Eif4b – Eukaryotic translation initiation factor 4B in Cricetulus griseus [G3IH96]

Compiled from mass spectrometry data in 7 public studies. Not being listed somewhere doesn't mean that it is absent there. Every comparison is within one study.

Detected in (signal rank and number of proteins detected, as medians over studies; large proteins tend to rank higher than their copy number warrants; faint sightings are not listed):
- CHO cells [no. 110 of 1100 (1 study)]
- CHO-K1 cells [no. 400 of 3000 (5 studies, 37 to 870)]
- CHO-K1GS cells [no. 930 of 4700 (1 study)]

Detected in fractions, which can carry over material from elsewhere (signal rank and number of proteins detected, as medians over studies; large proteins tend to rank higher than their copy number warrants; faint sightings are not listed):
- CHO-K1 cells, culture medium [no. 19 of 100 (1 study)]
- CHO-K1 cells, microvesicles [no. 42 of 300 (1 study)]
- CHO cells, culture medium [no. 160 of 1400 (1 study)]

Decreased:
- day 7 vs day 3 of fed-batch cultivation, in CHO-K1 cells from 2 L bioreactor fed-batch cultivations: 1.7× (n=3)

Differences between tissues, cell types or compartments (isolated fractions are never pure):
- small extracellular vesicles vs soluble host cell protein, late death phase, in Cricetulus griseus CHO-K1 cells: 130× lower (n=2)